Title: S-Lap4 Cytosol aminopeptidase, Drosophila melanogaster

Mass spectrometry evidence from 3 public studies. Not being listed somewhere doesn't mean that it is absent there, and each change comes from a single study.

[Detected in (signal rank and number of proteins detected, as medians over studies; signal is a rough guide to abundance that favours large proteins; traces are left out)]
* testis  rank 77 of 5700 (1 study)
* female reproductive tract  rank 920 of 1700 (1 study)
* head  rank 3300 of 5300 (1 study)